## Homo sapiens Transcription factor Sp4 (SP4) [Q02446]

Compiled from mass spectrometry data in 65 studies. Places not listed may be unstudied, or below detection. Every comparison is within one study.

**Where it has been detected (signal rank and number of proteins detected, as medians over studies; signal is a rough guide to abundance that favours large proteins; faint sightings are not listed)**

* neurons: rank 1600 of 5800 (1 study)
* double-positive cells: rank 2000 of 5800 (1 study)
* telencephalic organoids: rank 2700 of 5900 (1 study)
* CD34+ hematopoietic stem/progenitor cells: rank 3100 of 7000 (1 study)
* T2 cells: rank 2600 of 4700 (1 study)
* neural progenitor cells: rank 2900 of 5700 (1 study)
* peripheral blood mononuclear cells: rank 3400 of 5900 (3 studies, 3300 to 4000)
* HEK293T cells: rank 3800 of 7100 (2 studies, 2700 to 4900)
* induced pluripotent stem cells: rank 4000 of 7500 (2 studies, 3800 to 4200)
* naive T cells: rank 3400 of 5400 (1 study)
* HaCaT cells (Homo sapiens with Human alphaherpesvirus 1): rank 3800 of 6600 (1 study)
* peripheral blood AML blasts: rank 3600 of 5500 (1 study)
* iPSC-derived neuronal cells: rank 4300 of 7600 (1 study)
* RC-K8 cells: rank 4300 of 7800 (1 study)
* JJN-3 cells: rank 4500 of 8400 (1 study)
* bone marrow plasma cells: rank 3800 of 5900 (1 study)
* HaCaT cells: rank 4000 of 6600 (1 study)
* memory T cells: rank 3800 of 5500 (1 study)
* NALM-6 cells: rank 4600 of 8100 (1 study)
* T-ALL cells: rank 4400 of 7500 (1 study)
* HFFF-TERT fibroblasts (Homo sapiens with Human betaherpesvirus 5): rank 4600 of 7800 (1 study)
* OCI-Ly1 cells: rank 4600 of 7900 (1 study)
* iPSC-derived retinal pigment epithelium: rank 4600 of 7600 (1 study)
* iPSC-derived neural cells: rank 5000 of 8300 (1 study)
* embryonic stem cells: rank 5300 of 8900 (1 study)
* HT-29 cells: rank 4700 of 6800 (1 study)
* embryoid bodies: rank 5600 of 9500 (1 study)
* A549 cells (Homo sapiens with Influenza A virus): rank 5500 of 8600 (1 study)
* SW480 cells: rank 5400 of 7900 (1 study)
* SH-SY5Y cells: rank 5800 of 8400 (4 studies, 4400 to 6400)
* NCI-H929 cells: rank 5800 of 8500 (1 study)
* Merkel cell carcinoma xenograft tumor (Homo sapiens with Mus musculus): rank 6900 of 11000 (1 study)
* MDA-MB-468 cells: rank 7100 of 11000 (1 study)
* iPSC-derived cardiomyocytes: rank 7500 of 11000 (1 study)

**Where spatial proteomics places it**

* nucleus: NCI-H1568 cells, NCI-H1975 cells, NCI-H2009 cells, NCI-H727 cells, HEK293 cells, iNeurons
* nucleosol: HCC827 cells, MCF7 cells, NCI-H322 cells

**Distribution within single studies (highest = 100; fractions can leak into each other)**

* haematopoietic and lymphoid cancer cell lines 100, stomach cancer cell lines 59, autonomic ganglia cancer cell lines 57, prostate cancer cell lines 55, down to pleura cancer cell lines 16
* HCC1569 cells 100, HCC70 cells 98, HCC1187 cells 70, BT-549 cells 52, down to HCC1954 cells 36
* SUP-B15 cells 100, TALL-104 cells 99, KARPAS-45 cells 83, COG-LL-319h cells 79, down to SEM cells 31
* fractions of neural stem cells: nucleus 100, whole 18, cytosol 8

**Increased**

* 5 µM FRB44 vs untreated — patient-derived GNS166 glioma stem cells cultured as adherent neural stem cell cultures — 1.9-fold (n=4)
* 5 µM FRB56 vs untreated — patient-derived GNS166 glioma stem cells cultured as adherent neural stem cell cultures — 2-fold (n=4)
* narciclasine (24 h) vs DMSO — human HMC3 microglial cells — 1.7-fold (n=3)
* Ngn2-induced neurons (18 days) vs hiPSCs — human hiPSC-derived Ngn2-induced neurons vs human hiPSCs — 5.9-fold (n=2)
* day 10 of neuronal differentiation vs undifferentiated iPSCs — human KOLF2.1J iPSCs differentiated into neurons in culture — 2.1-fold (n=5)
* day 21 of neuronal differentiation vs undifferentiated iPSCs — human KOLF2.1J iPSCs differentiated into neurons in culture — 3.9-fold (n=5)
* day 28 of neuronal differentiation vs undifferentiated iPSCs — human KOLF2.1J iPSCs differentiated into neurons in culture — 1.7-fold (n=5)
* differentiation day 2 (48 h) vs proliferating myoblasts (day -1) — immortalized human KM155C25 skeletal muscle satellite cells — 1.4-fold (n=3)
* large cell neuroendocrine carcinoma vs adenocarcinoma — early-stage non-small cell lung cancer tumours — 1.5-fold (n=10)
* long-term estrogen-deprived (LTED) cells in their own estrogen-free medium vs parental cells in normal medium — human MCF7 breast cancer cells — 2.2-fold (n=3)
* retinoic acid in 10% FBS for 6 days vs undifferentiated — human SH-SY5Y neuroblastoma cells — 1.8-fold (n=3)
* retinoic acid in 3% FBS for 6 days vs undifferentiated — human SH-SY5Y neuroblastoma cells — 1.8-fold (n=3)
* temozolomide for 10 days vs untreated — human U251 glioblastoma cells under continuous temozolomide treatment — 2.6-fold (n=5)

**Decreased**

* riboflavin-deficient vs 1 µM riboflavin medium, 144 h — human A375 melanoma cells — quantified only in riboflavin 144 h (n=5)
* EBV infection (2 days) vs uninfected — primary B cells isolated from human peripheral blood and cultured — 1.8-fold (n=3)
* EBV infection (4 days) vs uninfected — primary B cells isolated from human peripheral blood and cultured — 5.1-fold (n=3)
* EBV infection (7 days) vs uninfected — primary B cells isolated from human peripheral blood and cultured — 7.5-fold (n=3)
* EBV infection (14 days) vs uninfected — primary B cells isolated from human peripheral blood and cultured — 7.4-fold (n=3)
* EBV infection (28 days) vs uninfected — primary B cells isolated from human peripheral blood and cultured — 6.9-fold (n=3)
* embryoid body differentiation vs undifferentiated stem cells — embryoid bodies differentiated from human HS980 embryonic stem cells vs human HS980 embryonic stem cells — 1.4-fold (n=3)
* MG132 vs DMSO in complete medium — human HEK293T cells — 1.6-fold (n=4)
* MG132 vs DMSO in cysteine-free medium — human HEK293T cells — 2.3-fold (n=4)
* day 8 vs day 0 of neuronal differentiation — H9 human embryonic stem cells differentiating into induced neurons by NGN2 induction — 1.4-fold (n=2)
* day 10 vs day 0 of neuronal differentiation — H9 human embryonic stem cells differentiating into induced neurons by NGN2 induction — 1.4-fold (n=2)
* day 14 of neuronal induction vs undifferentiated iPSCs — human iPSC-derived cells carrying doxycycline-inducible NGN2, cultured feeder-free — 2.2-fold (n=3)
* day 17 of differentiation vs day 0 iPSCs — human Ff-I01 iPSCs differentiated into hepatocyte-like cells in 2D culture — 2.2-fold (n=2)
* day 21 of differentiation vs day 0 iPSCs — human Ff-I01 iPSCs differentiated into hepatocyte-like cells in 2D culture — 5.5-fold (n=3)
* tamoxifen-resistant (TAMR) cells with 4-hydroxytamoxifen vs parental cells in normal medium — human MCF7 breast cancer cells — quantified only in parental (n=3)
* palbociclib (7 days) vs DMSO, in serum-containing medium — human MDA-MB-231 breast cancer cells — 1.9-fold (n=2)
* palbociclib (7 days) vs DMSO, serum-free medium for the last 24 h — human MDA-MB-231 breast cancer cells — 1.8-fold (n=3)
* day 59 duct-like organoids vs day 13 pancreatic progenitors — pancreatic cells differentiated in vitro from human embryonic stem cell line HUES8 — 1.6-fold (n=3)
* 48 h after enzymatic dissociation vs undissociated monolayer — human induced pluripotent stem cell-derived retinal pigment epithelium monolayers — 1.8-fold (n=3)
* SW620 vs SW480 cells — human SW620 colorectal adenocarcinoma cells vs human SW480 colorectal adenocarcinoma cells — 1.4-fold (n=3)

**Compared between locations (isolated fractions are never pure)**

* nucleus vs cytosol, resting cells — Homo sapiens CD4+ T cells — 2.4-fold higher (n=3)
* HT-29 cells vs iPSCs — Homo sapiens — 1.6-fold lower (n=3)
* hiPS cells vs HEK293 cells, both carrying inducible KRAB-dCas9 — Homo sapiens — 5-fold higher (n=3)
* nucleus vs whole cell input — human neural stem cells — 4.7-fold higher (n=4)
* nucleus vs cytosol — human neural stem cells — 10-fold higher (n=4)
* hSYN1::dTomato+ neurons vs SOX2::EGFP+ progenitors at day 40 — Homo sapiens — 2.1-fold higher (n=3)
* RKO cells vs iPSCs — Homo sapiens — 5-fold lower (n=3)

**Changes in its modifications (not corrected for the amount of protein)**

* K33 acetylation (Q02446): MS-275 (3 µM, 24 h) vs untreated — human HAP1 cells — 1.5-fold higher (n=3)
* S136 phosphorylation (Q02446): 10% serum (10 min) vs untreated — human HaCaT cells — 3.3-fold lower (n=4)
* S136 phosphorylation (Q02446): DYRK1B-SFB overexpression (doxycycline, 36 h) vs DYRK1B control line — human RPE1 epithelial cells — 1.4-fold higher (n=2)
* S46 phosphorylation (Q02446): 10% serum (10 min) vs untreated — human ML-1 cells — 2.7-fold lower (n=4)
* S46 phosphorylation (Q02446): DYRK1A(WT)-SFB overexpression vs parental — human RPE-1 retinal pigment epithelial cells — 1.7-fold lower (n=4)
* S46 phosphorylation (Q02446): kinase-dead DYRK1A(K188R)-SFB vs wild-type DYRK1A-SFB overexpression — human RPE-1 retinal pigment epithelial cells — 1.5-fold higher (n=4)
* S594 phosphorylation (Q02446): 10% serum (10 min) vs untreated — human cardiac myocytes (HCM) in culture — 18-fold lower (n=4)
* S594 phosphorylation (Q02446): 10% serum (10 min) vs untreated — human DLD-1 cells — 1.9-fold lower (n=4)
* S638 phosphorylation (Q02446): 10% serum (10 min) vs untreated — human BT-474 cells — 51-fold higher (n=4)
* S638 phosphorylation (Q02446): 10% serum (10 min) vs untreated — human ML-1 cells — 52-fold higher (n=4)
* S770 phosphorylation (Q02446): orthochromatic stage vs polychromatophilic stage — FACS-sorted erythroid cells from in vitro differentiation of human CD34+ hematopoietic stem and progenitor cells — 2.7-fold higher (n=4)
* S770 phosphorylation (Q02446): doxycycline-induced KRAS G12D vs vehicle — human iPSC-derived alveolar epithelial type 2 cells carrying doxycycline-inducible KRAS G12D — 1.4-fold lower (n=4)
* S770 phosphorylation (Q02446): DYRK1A(WT)-SFB overexpression vs parental — human RPE-1 retinal pigment epithelial cells — 2.6-fold lower (n=4)
* S770 phosphorylation (Q02446): kinase-dead DYRK1A(K188R)-SFB vs wild-type DYRK1A-SFB overexpression — human RPE-1 retinal pigment epithelial cells — 1.9-fold higher (n=4)
* T774 phosphorylation (Q02446): orthochromatic stage vs polychromatophilic stage — FACS-sorted erythroid cells from in vitro differentiation of human CD34+ hematopoietic stem and progenitor cells — 3.2-fold higher (n=4)
* T774 phosphorylation (Q02446): glucagon vs vehicle — human hepatocellular carcinoma cells, phosphopeptide-enriched — 9.2-fold lower (n=4)